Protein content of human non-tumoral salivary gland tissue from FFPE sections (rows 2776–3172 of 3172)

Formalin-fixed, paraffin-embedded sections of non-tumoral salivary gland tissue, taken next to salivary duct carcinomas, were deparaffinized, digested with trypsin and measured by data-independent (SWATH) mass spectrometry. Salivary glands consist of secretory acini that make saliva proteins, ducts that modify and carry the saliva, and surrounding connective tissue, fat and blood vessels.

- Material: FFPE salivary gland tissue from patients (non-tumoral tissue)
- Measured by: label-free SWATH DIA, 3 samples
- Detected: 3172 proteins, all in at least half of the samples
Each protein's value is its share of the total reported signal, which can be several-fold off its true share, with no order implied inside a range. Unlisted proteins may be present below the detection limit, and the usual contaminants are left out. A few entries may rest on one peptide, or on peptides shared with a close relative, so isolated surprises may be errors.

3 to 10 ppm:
- ADAM17 Disintegrin and metalloproteinase domain-containing protein 17 [P78536]
- ADAR Double-stranded RNA-specific adenosine deaminase [P55265]
- ADPRS ADP-ribosylhydrolase ARH3 [Q9NX46]
- AGPAT5 1-acyl-sn-glycerol-3-phosphate acyltransferase epsilon [Q9NUQ2]
- AGTRAP Type-1 angiotensin II receptor-associated protein [Q6RW13]
- ANKRD44 Serine/threonine-protein phosphatase 6 regulatory ankyrin repeat subunit B [Q8N8A2]
- ANKS1A Ankyrin repeat and SAM domain-containing protein 1A [Q92625]
- ANKS6 Ankyrin repeat and SAM domain-containing protein 6 [Q68DC2]
- ANP32E Acidic leucine-rich nuclear phosphoprotein 32 family member E [Q9BTT0]
- APBB1IP Amyloid beta A4 precursor protein-binding family B member 1-interacting protein [Q7Z5R6]
- APPL1 DCC-interacting protein 13-alpha [Q9UKG1]
- ARAP1 Arf-GAP with Rho-GAP domain, ANK repeat and PH domain-containing protein 1 [Q96P48]
- ARFGEF3 Brefeldin A-inhibited guanine nucleotide-exchange protein 3 [Q5TH69]
- ARHGAP8 Rho GTPase-activating protein 8 [P85298]
- ARHGEF1 Rho guanine nucleotide exchange factor 1 [Q92888]
- ARHGEF37 Rho guanine nucleotide exchange factor 37 [A1IGU5]
- ASPSCR1 Tether containing UBX domain for GLUT4 [Q9BZE9]
- ATG16L1 Autophagy-related protein 16-1 [Q676U5]
- ATG7 Ubiquitin-like modifier-activating enzyme ATG7 [O95352]
- ATP2B4 Plasma membrane calcium-transporting ATPase 4 [P23634]
- ATP6V1B1 V-type proton ATPase subunit B, kidney isoform [P15313]
- BAD Bcl2-associated agonist of cell death [Q92934]
- BAG5 BAG family molecular chaperone regulator 5 [Q9UL15]
- BCAT2 Branched-chain-amino-acid aminotransferase, mitochondrial [O15382]
- BPGM Bisphosphoglycerate mutase [P07738]
- CAB39L Calcium-binding protein 39-like [Q9H9S4]
- CAMSAP3 Calmodulin-regulated spectrin-associated protein 3 [Q9P1Y5]
- CARMIL1 F-actin-uncapping protein LRRC16A [Q5VZK9]
- CDH11 Cadherin-11 [P55287]
- CDK5 Cyclin-dependent kinase 5 [Q00535]
- CDS2 Phosphatidate cytidylyltransferase 2 [O95674]
- CEACAM5 Cell adhesion molecule CEACAM5 [P06731]
- CELF1 CUGBP Elav-like family member 1 [Q92879]
- CFI Complement factor I [P05156]
- CHKB Choline/ethanolamine kinase [Q9Y259]
- CHMP3 Charged multivesicular body protein 3 [Q9Y3E7]
- CHPF Chondroitin sulfate synthase 2 [Q8IZ52]
- CIAO3 Cytosolic iron-sulfur assembly component 3 [Q9H6Q4]
- CLMN Calmin [Q96JQ2]
- CLN6 Ceroid-lipofuscinosis neuronal protein 6 [Q9NWW5]
- CLPP ATP-dependent Clp protease proteolytic subunit, mitochondrial [Q16740]
- CNOT3 CCR4-NOT transcription complex subunit 3 [O75175]
- COG1 Conserved oligomeric Golgi complex subunit 1 [Q8WTW3]
- COL16A1 Collagen alpha-1(XVI) chain [Q07092]
- COMP Cartilage oligomeric matrix protein [P49747]
- COPS2 COP9 signalosome complex subunit 2 [P61201]
- COPS6 COP9 signalosome complex subunit 6 [Q7L5N1]
- CROT Peroxisomal carnitine O-octanoyltransferase [Q9UKG9]
- CSNK1A1 Casein kinase I isoform alpha [P48729]
- CSTF2 Cleavage stimulation factor subunit 2 [P33240]
- CUL2 Cullin-2 [Q13617]
- CWC15 Spliceosome-associated protein CWC15 homolog [Q9P013]
- DAP Death-associated protein 1 [P51397]
- DCAF7 DDB1- and CUL4-associated factor 7 [P61962]
- DDX19B ATP-dependent RNA helicase DDX19B [Q9UMR2]
- DDX27 Probable ATP-dependent RNA helicase DDX27 [Q96GQ7]
- DDX42 ATP-dependent RNA helicase DDX42 [Q86XP3]
- DDX60 Probable ATP-dependent RNA helicase DDX60 [Q8IY21]
- DEF6 Differentially expressed in FDCP 6 homolog [Q9H4E7]
- DEFA3 Neutrophil defensin 3 [P59666]
- DLGAP4 Disks large-associated protein 4 [Q9Y2H0]
- DMD Dystrophin [P11532]
- DNAJA3 DnaJ homolog subfamily A member 3, mitochondrial [Q96EY1]
- DNAJC2 DnaJ homolog subfamily C member 2 [Q99543]
- DNAJC8 DnaJ homolog subfamily C member 8 [O75937]
- DOCK7 Dedicator of cytokinesis protein 7 [Q96N67]
- DOK3 Docking protein 3 [Q7L591]
- DPT Dermatopontin [Q07507]
- DPYSL4 Dihydropyrimidinase-related protein 4 [O14531]
- ECM1 Extracellular matrix protein 1 [Q16610]
- EFEMP1 EGF-containing fibulin-like extracellular matrix protein 1 [Q12805]
- EIF2B2 Translation initiation factor eIF2B subunit beta [P49770]
- EPS15L1 Epidermal growth factor receptor substrate 15-like 1 [Q9UBC2]
- ERAP2 Endoplasmic reticulum aminopeptidase 2 [Q6P179]
- ERBB2 Receptor tyrosine-protein kinase erbB-2 [P04626]
- ESRP2 Epithelial splicing regulatory protein 2 [Q9H6T0]
- EVL Ena/VASP-like protein [Q9UI08]
- EXD2 Exonuclease 3'-5' domain-containing protein 2 [Q9NVH0]
- EXOC2 Exocyst complex component 2 [Q96KP1]
- EXOC7 Exocyst complex component 7 [Q9UPT5]
- FAF1 FAS-associated factor 1 [Q9UNN5]
- FAF2 FAS-associated factor 2 [Q96CS3]
- FARP1 FERM, ARHGEF and pleckstrin domain-containing protein 1 [Q9Y4F1]
- FBLIM1 Filamin-binding LIM protein 1 [Q8WUP2]
- FHOD1 FH1/FH2 domain-containing protein 1 [Q9Y613]
- FYTTD1 UAP56-interacting factor [Q96QD9]
- GALNT3 Polypeptide N-acetylgalactosaminyltransferase 3 [Q14435]
- GGA2 ADP-ribosylation factor-binding protein GGA2 [Q9UJY4]
- GMFG Glia maturation factor gamma [O60234]
- GMPR2 GMP reductase 2 [Q9P2T1]
- GOLGA3 Golgin subfamily A member 3 [Q08378]
- GOLM2 Protein GOLM2 [Q6P4E1]
- GON7 EKC/KEOPS complex subunit GON7 [Q9BXV9]
- GPC1 Glypican-1 [P35052]
- GRPEL1 GrpE protein homolog 1, mitochondrial [Q9HAV7]
- GSK3A Glycogen synthase kinase-3 alpha [P49840]
- GSPT1 Eukaryotic peptide chain release factor GTP-binding subunit ERF3A [P15170]
- GTF2B Transcription initiation factor IIB [Q00403]
- GTF3C1 General transcription factor 3C polypeptide 1 [Q12789]
- GTF3C5 General transcription factor 3C polypeptide 5 [Q9Y5Q8]
- GUCY1B1 Guanylate cyclase soluble subunit beta-1 [Q02153]
- HIKESHI Protein Hikeshi [Q53FT3]
- HMBS Porphobilinogen deaminase [P08397]
- HSD17B7 3-keto-steroid reductase/17-beta-hydroxysteroid dehydrogenase 7 [P56937]
- HSPBP1 Hsp70-binding protein 1 [Q9NZL4]
- IAH1 Isoamyl acetate-hydrolyzing esterase 1 homolog [Q2TAA2]
- IFI35 Interferon-induced 35 kDa protein [P80217]
- IGFBP7 Insulin-like growth factor-binding protein 7 [Q16270]
- INPP4A Inositol polyphosphate-4-phosphatase type I A [Q96PE3]
- IQSEC1 IQ motif and SEC7 domain-containing protein 1 [Q6DN90]
- ITGA2B Integrin alpha-IIb [P08514]
- ITGA5 Integrin alpha-5 [P08648]
- ITGAL Integrin alpha-L [P20701]
- ITM2B Integral membrane protein 2B [Q9Y287]
- ITPA Inosine triphosphate pyrophosphatase [Q9BY32]
- KCMF1 E3 ubiquitin-protein ligase KCMF1 [Q9P0J7]
- KMO Kynurenine 3-monooxygenase [O15229]
- KPNA4 Importin subunit alpha-3 [O00629]
- LACTB Serine beta-lactamase-like protein LACTB, mitochondrial [P83111]
- LAD1 Ladinin-1 [O00515]
- LAMA5 Laminin subunit alpha-5 [O15230]
- LANCL2 LanC-like protein 2 [Q9NS86]
- LBR Delta(14)-sterol reductase LBR [Q14739]
- LCLAT1 Lysocardiolipin acyltransferase 1 [Q6UWP7]
- LCMT1 Leucine carboxyl methyltransferase 1 [Q9UIC8]
- LPCAT1 Lysophosphatidylcholine acyltransferase 1 [Q8NF37]
- LRRC26 Leucine-rich repeat-containing protein 26 [Q2I0M4]
- LSR Lipolysis-stimulated lipoprotein receptor [Q86X29]
- LXN Latexin [Q9BS40]
- M6PR Cation-dependent mannose-6-phosphate receptor [P20645]
- MAN1A2 Mannosyl-oligosaccharide 1,2-alpha-mannosidase IB [O60476]
- MAPK13 Mitogen-activated protein kinase 13 [O15264]
- MDC1 Mediator of DNA damage checkpoint protein 1 [Q14676]
- MEAK7 MTOR-associated protein MEAK7 [Q6P9B6]
- METTL13 eEF1A lysine and N-terminal methyltransferase [Q8N6R0]
- MFAP1 Microfibrillar-associated protein 1 [P55081]
- MGST1 Microsomal glutathione S-transferase 1 [P10620]
- MGST2 Microsomal glutathione S-transferase 2 [Q99735]
- MRPL28 Large ribosomal subunit protein bL28m [Q13084]
- MRPS21 Small ribosomal subunit protein bS21m [P82921]
- MRPS34 Small ribosomal subunit protein mS34 [P82930]
- MTA2 Metastasis-associated protein MTA2 [O94776]
- MTARC1 Mitochondrial amidoxime-reducing component 1 [Q5VT66]
- MVB12A Multivesicular body subunit 12A [Q96EY5]
- NCCRP1 F-box only protein 50 [Q6ZVX7]
- NCKAP1L Nck-associated protein 1-like [P55160]
- NCOR1 Nuclear receptor corepressor 1 [O75376]
- NDUFA6 NADH dehydrogenase [ubiquinone] 1 alpha subcomplex subunit 6 [P56556]
- NDUFA7 NADH dehydrogenase [ubiquinone] 1 alpha subcomplex subunit 7 [O95182]
- NDUFB8 NADH dehydrogenase [ubiquinone] 1 beta subcomplex subunit 8, mitochondrial [O95169]
- NECTIN1 Nectin-1 [Q15223]
- NEDD4 E3 ubiquitin-protein ligase NEDD4 [P46934]
- NIPBL Nipped-B-like protein [Q6KC79]
- NIPSNAP1 Protein NipSnap homolog 1 [Q9BPW8]
- NLN Neurolysin, mitochondrial [Q9BYT8]
- NMT1 Glycylpeptide N-tetradecanoyltransferase 1 [P30419]
- NNMT Nicotinamide N-methyltransferase [P40261]
- NOP58 Nucleolar protein 58 [Q9Y2X3]
- NRDC Nardilysin [O43847]
- NRM Nurim [Q8IXM6]
- NUDT16L1 Tudor-interacting repair regulator protein [Q9BRJ7]
- OAS1 2'-5'-oligoadenylate synthase 1 [P00973]
- OGT UDP-N-acetylglucosamine--peptide N-acetylglucosaminyltransferase 110 kDa subunit [O15294]
- OSGEP tRNA N6-adenosine threonylcarbamoyltransferase [Q9NPF4]
- P3H3 Prolyl 3-hydroxylase 3 [Q8IVL6]
- PAIP1 Polyadenylate-binding protein-interacting protein 1 [Q9H074]
- PARP4 Protein mono-ADP-ribosyltransferase PARP4 [Q9UKK3]
- PARS2 Probable proline--tRNA ligase, mitochondrial [Q7L3T8]
- PCYOX1L Prenylcysteine oxidase 1-like [Q8NBM8]
- PELP1 Proline-, glutamic acid- and leucine-rich protein 1 [Q8IZL8]
- PGM5 Phosphoglucomutase-like protein 5 [Q15124]
- PITPNA Phosphatidylinositol transfer protein alpha isoform [Q00169]
- PKN1 Serine/threonine-protein kinase N1 [Q16512]
- PLCB1 1-phosphatidylinositol 4,5-bisphosphate phosphodiesterase beta-1 [Q9NQ66]
- POGZ Pogo transposable element with ZNF domain [Q7Z3K3]
- POLD2 DNA polymerase delta subunit 2 [P49005]
- POLR1C DNA-directed RNA polymerases I and III subunit RPAC1 [O15160]
- POLR2M DNA-directed RNA polymerase II subunit GRINL1A, isoforms 4/5 [Q6EEV4]
- POP7 Ribonuclease P protein subunit p20 [O75817]
- PPIG Peptidyl-prolyl cis-trans isomerase G [Q13427]
- PPOX Protoporphyrinogen oxidase [P50336]
- PPP1R12C Protein phosphatase 1 regulatory subunit 12C [Q9BZL4]
- PPP1R13L RelA-associated inhibitor [Q8WUF5]
- PPP4R2 Serine/threonine-protein phosphatase 4 regulatory subunit 2 [Q9NY27]
- PPP6R1 Serine/threonine-protein phosphatase 6 regulatory subunit 1 [Q9UPN7]
- PPP6R2 Serine/threonine-protein phosphatase 6 regulatory subunit 2 [O75170]
- PRCC Proline-rich protein PRCC [Q92733]
- PRKD2 Serine/threonine-protein kinase D2 [Q9BZL6]
- PROCR Endothelial protein C receptor [Q9UNN8]
- PRPF31 U4/U6 small nuclear ribonucleoprotein Prp31 [Q8WWY3]
- PSMD7 26S proteasome non-ATPase regulatory subunit 7 [P51665]
- PTCD3 Small ribosomal subunit protein mS39 [Q96EY7]
- PTER N-acetyltaurine hydrolase [Q96BW5]
- PTK2 Focal adhesion kinase 1 [Q05397]
- PXN Paxillin [P49023]
- QTRT2 Queuine tRNA-ribosyltransferase accessory subunit 2 [Q9H974]
- RAB4A Ras-related protein Rab-4A [P20338]
- RAB8A Ras-related protein Rab-8A [P61006]
- RABGGTA Geranylgeranyl transferase type-2 subunit alpha [Q92696]
- RABL3 Rab-like protein 3 [Q5HYI8]
- RABL6 Rab-like protein 6 [Q3YEC7]
- RAP2C Ras-related protein Rap-2c [Q9Y3L5]
- RBBP7 Histone-binding protein RBBP7 [Q16576]
- RBM17 Splicing factor 45 [Q96I25]
- RBM42 RNA-binding protein 42 [Q9BTD8]
- RBMS1 RNA-binding motif, single-stranded-interacting protein 1 [P29558]
- RDX Radixin [P35241]
- REEP6 Receptor expression-enhancing protein 6 [Q96HR9]
- REPS1 RalBP1-associated Eps domain-containing protein 1 [Q96D71]
- RETREG3 Reticulophagy regulator 3 [Q86VR2]
- RNF214 RING finger protein 214 [Q8ND24]
- S100A13 Protein S100-A13 [Q99584]
- SARG Specifically androgen-regulated gene protein [Q9BW04]
- SBDS Ribosome maturation protein SBDS [Q9Y3A5]
- SBNO2 Protein strawberry notch homolog 2 [Q9Y2G9]
- SCAMP4 Secretory carrier-associated membrane protein 4 [Q969E2]
- SEC23IP SEC23-interacting protein [Q9Y6Y8]
- SELENOF Selenoprotein F [O60613]
- SEPTIN1 Septin-1 [Q8WYJ6]
- SEPTIN6 Septin-6 [Q14141]
- SERPINB8 Serpin B8 [P50452]
- SGPL1 Sphingosine-1-phosphate lyase 1 [O95470]
- SHARPIN Sharpin [Q9H0F6]
- SHFL Shiftless antiviral inhibitor of ribosomal frameshifting protein [Q9NUL5]
- SIRT5 NAD-dependent protein deacylase sirtuin-5, mitochondrial [Q9NXA8]
- SLC67A1 Solute carrier family 67 member A1 [Q96BI1]
- SMAD2 Mothers against decapentaplegic homolog 2 [Q15796]
- SMS Spermine synthase [P52788]
- SMYD5 Protein-lysine N-trimethyltransferase SMYD5 [Q6GMV2]
- SNCG Gamma-synuclein [O76070]
- SNF8 Vacuolar-sorting protein SNF8 [Q96H20]
- SNX18 Sorting nexin-18 [Q96RF0]
- SOS1 Son of sevenless homolog 1 [Q07889]
- SPAG9 C-Jun-amino-terminal kinase-interacting protein 4 [O60271]
- SPATS2L SPATS2-like protein [Q9NUQ6]
- SPG21 Maspardin [Q9NZD8]
- SPRYD4 SPRY domain-containing protein 4 [Q8WW59]
- SRC Proto-oncogene tyrosine-protein kinase Src [P12931]
- SRPK1 SRSF protein kinase 1 [Q96SB4]
- SSH3 Protein phosphatase Slingshot homolog 3 [Q8TE77]
- ST3GAL1 CMP-N-acetylneuraminate-beta-galactosamide-alpha-2,3-sialyltransferase 1 [Q11201]
- STAB1 Stabilin-1 [Q9NY15]
- STAG3 Cohesin subunit SA-3 [Q9UJ98]
- STAT2 Signal transducer and activator of transcription 2 [P52630]
- STX8 Syntaxin-8 [Q9UNK0]
- STXBP1 Syntaxin-binding protein 1 [P61764]
- SULT2B1 Sulfotransferase 2B1 [O00204]
- SUMO2 Small ubiquitin-related modifier 2 [P61956]
- SURF1 Surfeit locus protein 1 [Q15526]
- SYNE2 Nesprin-2 [Q8WXH0]
- TAB1 TGF-beta-activated kinase 1 and MAP3K7-binding protein 1 [Q15750]
- TBCA Tubulin-specific chaperone A [O75347]
- TDRKH Tudor and KH domain-containing protein [Q9Y2W6]
- TEX10 Testis-expressed protein 10 [Q9NXF1]
- THOC2 THO complex subunit 2 [Q8NI27]
- TIMM8B Mitochondrial import inner membrane translocase subunit Tim8 B [Q9Y5J9]
- TJP2 Tight junction protein 2 [Q9UDY2]
- TMEM123 Porimin [Q8N131]
- TMEM41A Transmembrane protein 41A [Q96HV5]
- TMEM63A Mechanosensitive cation channel TMEM63A [O94886]
- TMEM87A Transmembrane protein 87A [Q8NBN3]
- TMPO Lamina-associated polypeptide 2, isoforms beta/gamma [P42167]
- TMTC3 Protein O-mannosyl-transferase TMTC3 [Q6ZXV5]
- TNS3 Tensin-3 [Q68CZ2]
- TOMM20 Mitochondrial import receptor subunit TOM20 homolog [Q15388]
- TRIM22 E3 ubiquitin-protein ligase TRIM22 [Q8IYM9]
- TRMT2A tRNA (uracil-5-)-methyltransferase homolog A [Q8IZ69]
- TTC1 Tetratricopeptide repeat protein 1 [Q99614]
- TUBG1 Tubulin gamma-1 chain [P23258]
- TXNDC12 Thioredoxin domain-containing protein 12 [O95881]
- UBE2G1 Ubiquitin-conjugating enzyme E2 G1 [P62253]
- UBQLN4 Ubiquilin-4 [Q9NRR5]
- UBXN6 UBX domain-containing protein 6 [Q9BZV1]
- UFSP2 Ufm1-specific protease 2 [Q9NUQ7]
- UGT2B11 UDP-glucuronosyltransferase 2B11 [O75310]
- UNG Uracil-DNA glycosylase [P13051]
- UTRN Utrophin [P46939]
- VPS33A Vacuolar protein sorting-associated protein 33A [Q96AX1]
- VTA1 Vacuolar protein sorting-associated protein VTA1 homolog [Q9NP79]
- VTI1A Vesicle transport through interaction with t-SNAREs homolog 1A [Q96AJ9]
- VTI1B Vesicle transport through interaction with t-SNAREs homolog 1B [Q9UEU0]
- WASHC3 WASH complex subunit 3 [Q9Y3C0]
- WASHC4 WASH complex subunit 4 [Q2M389]
- WASL Actin nucleation-promoting factor WASL [O00401]
- WDR33 pre-mRNA 3' end processing protein WDR33 [Q9C0J8]
- WDR44 WD repeat-containing protein 44 [Q5JSH3]
- WDR5 WD repeat-containing protein 5 [P61964]
- WFS1 Wolframin [O76024]
- WNK1 Serine/threonine-protein kinase WNK1 [Q9H4A3]
- XPO5 Exportin-5 [Q9HAV4]
- YARS2 Tyrosine--tRNA ligase, mitochondrial [Q9Y2Z4]
- YIF1B Protein YIF1B [Q5BJH7]
- YKT6 Synaptobrevin homolog YKT6 [O15498]
- YLPM1 YLP motif-containing protein 1 [P49750]
- ZFR Zinc finger RNA-binding protein [Q96KR1]

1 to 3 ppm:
- ABCC11 ATP-binding cassette sub-family C member 11 [Q96J66]
- ACAP2 Arf-GAP with coiled-coil, ANK repeat and PH domain-containing protein 2 [Q15057]
- ACOT13 Acyl-coenzyme A thioesterase 13 [Q9NPJ3]
- ACYP1 Acylphosphatase-1 [P07311]
- AK4 Adenylate kinase 4, mitochondrial [P27144]
- AKT1 RAC-alpha serine/threonine-protein kinase [P31749]
- AKTIP AKT-interacting protein [Q9H8T0]
- ALG1 Chitobiosyldiphosphodolichol beta-mannosyltransferase [Q9BT22]
- AP2S1 AP-2 complex subunit sigma [P53680]
- AQR RNA helicase aquarius [O60306]
- ARFGEF1 Brefeldin A-inhibited guanine nucleotide-exchange protein 1 [Q9Y6D6]
- ARHGAP45 Rho GTPase-activating protein 45 [Q92619]
- BPIFA1 BPI fold-containing family A member 1 [Q9NP55]
- CARHSP1 Calcium-regulated heat-stable protein 1 [Q9Y2V2]
- CBX5 Chromobox protein homolog 5 [P45973]
- CDIPT CDP-diacylglycerol--inositol 3-phosphatidyltransferase [O14735]
- CHMP1A Charged multivesicular body protein 1a [Q9HD42]
- COPS5 COP9 signalosome complex subunit 5 [Q92905]
- COPS7B COP9 signalosome complex subunit 7b [Q9H9Q2]
- CORO7 Coronin-7 [P57737]
- CPSF1 Cleavage and polyadenylation specificity factor subunit 1 [Q10570]
- CTDP1 RNA polymerase II subunit A C-terminal domain phosphatase [Q9Y5B0]
- EDC4 Enhancer of mRNA-decapping protein 4 [Q6P2E9]
- EIF3K Eukaryotic translation initiation factor 3 subunit K [Q9UBQ5]
- ERLIN1 Erlin-1 [O75477]
- ESRP1 Epithelial splicing regulatory protein 1 [Q6NXG1]
- FAM162A Protein FAM162A [Q96A26]
- FAM98B Protein FAM98B [Q52LJ0]
- FMO5 Flavin-containing monooxygenase 5 [P49326]
- FMR1 Fragile X messenger ribonucleoprotein 1 [Q06787]
- FNBP4 Formin-binding protein 4 [Q8N3X1]
- FXR1 RNA-binding protein FXR1 [P51114]
- GCA Grancalcin [P28676]
- GET4 Golgi to ER traffic protein 4 homolog [Q7L5D6]
- GLS Glutaminase kidney isoform, mitochondrial [O94925]
- GM2A Ganglioside GM2 activator [P17900]
- GPCPD1 Glycerophosphocholine phosphodiesterase GPCPD1 [Q9NPB8]
- GTPBP3 5-taurinomethyluridine-[tRNA] synthase subunit GTPB3, mitochondrial [Q969Y2]
- HAPLN4 Hyaluronan and proteoglycan link protein 4 [Q86UW8]
- HERPUD1 Homocysteine-responsive endoplasmic reticulum-resident ubiquitin-like domain member 1 protein [Q15011]
- HMG20A High mobility group protein 20A [Q9NP66]
- IFITM3 Interferon-induced transmembrane protein 3 [Q01628]
- INPP4B Inositol polyphosphate 4-phosphatase type II [O15327]
- KPNA2 Importin subunit alpha-1 [P52292]
- LMBRD1 Lysosomal cobalamin transport escort protein LMBD1 [Q9NUN5]
- LRRC1 Leucine-rich repeat-containing protein 1 [Q9BTT6]
- LSM2 U6 snRNA-associated Sm-like protein LSm2 [Q9Y333]
- LSM7 U6 snRNA-associated Sm-like protein LSm7 [Q9UK45]
- MANBAL Protein MANBAL [Q9NQG1]
- MBD2 Methyl-CpG-binding domain protein 2 [Q9UBB5]
- MCM10 Protein MCM10 homolog [Q7L590]
- MNDA Myeloid cell nuclear differentiation antigen [P41218]
- MON2 Protein MON2 homolog [Q7Z3U7]
- MRPL44 Large ribosomal subunit protein mL44 [Q9H9J2]
- MRPL49 Large ribosomal subunit protein mL49 [Q13405]
- MVK Mevalonate kinase [Q03426]
- MYL11 Myosin regulatory light chain 11 [Q96A32]
- NEDD4L E3 ubiquitin-protein ligase NEDD4-like [Q96PU5]
- NUDCD3 NudC domain-containing protein 3 [Q8IVD9]
- NUDT9 ADP-ribose pyrophosphatase, mitochondrial [Q9BW91]
- NUP54 Nucleoporin p54 [Q7Z3B4]
- NXN Nucleoredoxin [Q6DKJ4]
- OCIAD2 OCIA domain-containing protein 2 [Q56VL3]
- OSBPL9 Oxysterol-binding protein-related protein 9 [Q96SU4]
- PFKFB2 6-phosphofructo-2-kinase/fructose-2,6-bisphosphatase 2 [O60825]
- PIH1D1 PIH1 domain-containing protein 1 [Q9NWS0]
- PPIL3 Peptidyl-prolyl cis-trans isomerase-like 3 [Q9H2H8]
- PPM1F Protein phosphatase 1F [P49593]
- PRRC2A Protein PRRC2A [P48634]
- PXDN Peroxidasin homolog [Q92626]
- PYCR2 Pyrroline-5-carboxylate reductase 2 [Q96C36]
- PYCR3 Pyrroline-5-carboxylate reductase 3 [Q53H96]
- RBM12B RNA-binding protein 12B [Q8IXT5]
- RIN1 Ras and Rab interactor 1 [Q13671]
- RNPS1 RNA-binding protein with serine-rich domain 1 [Q15287]
- RO60 RNA-binding protein RO60 [P10155]
- RPE Ribulose-phosphate 3-epimerase [Q96AT9]
- SEC14L3 SEC14-like protein 3 [Q9UDX4]
- SEH1L Nucleoporin SEH1 [Q96EE3]
- SLC5A6 Sodium-dependent multivitamin transporter [Q9Y289]
- SMN1 Survival motor neuron protein [Q16637]
- SMPD1 Sphingomyelin phosphodiesterase [P17405]
- SNRPE Small nuclear ribonucleoprotein E [P62304]
- SRD5A1 3-oxo-5-alpha-steroid 4-dehydrogenase 1 [P18405]
- SRP19 Signal recognition particle 19 kDa protein [P09132]
- STAM Signal transducing adapter molecule 1 [Q92783]
- STK24 Serine/threonine-protein kinase 24 [Q9Y6E0]
- STX10 Syntaxin-10 [O60499]
- STX4 Syntaxin-4 [Q12846]
- SUN2 SUN domain-containing protein 2 [Q9UH99]
- TBC1D5 TBC1 domain family member 5 [Q92609]
- TBCE Tubulin-specific chaperone E [Q15813]
- TFAP2B Transcription factor AP-2-beta [Q92481]
- TJP1 Tight junction protein 1 [Q07157]
- TK1 Thymidine kinase, cytosolic [P04183]
- TOM1L2 TOM1-like protein 2 [Q6ZVM7]
- TPCN1 Two pore channel protein 1 [Q9ULQ1]
- USP9X Ubiquitin carboxyl-terminal hydrolase 9X [Q93008]
- VPS35L VPS35 endosomal protein-sorting factor-like [Q7Z3J2]
- WAS Actin nucleation-promoting factor WAS [P42768]
- ZW10 Centromere/kinetochore protein zw10 homolog [O43264]

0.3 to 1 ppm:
- BCAS2 Pre-mRNA-splicing factor SPF27 [O75934]